## At2g16660 (At2g16660/T24I21.7), Arabidopsis thaliana [Q9SLF1]

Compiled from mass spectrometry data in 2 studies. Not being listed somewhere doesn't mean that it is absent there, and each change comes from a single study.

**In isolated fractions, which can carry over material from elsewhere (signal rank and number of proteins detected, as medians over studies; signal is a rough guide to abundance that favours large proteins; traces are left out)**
  seed, polysomes	rank 1500 of 6400 (1 study)

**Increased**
  10 mM KNO3 vs 1 mM KNO3, in Col-0 wild type [roots of 11-day-old Arabidopsis thaliana seedlings]: 8.2× (n=4)
  imbibed (48 h) vs after-ripened seeds, monosomal fraction [seeds of Arabidopsis thaliana accession Cvi-0]: 2.8× (n=3)

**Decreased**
  Cvi-0 vs Col-0, imbibed seeds, polysomal fraction [seeds of Arabidopsis thaliana accession Cvi-0 vs seeds of Arabidopsis thaliana accession Col-0]: 2.5× (n=3)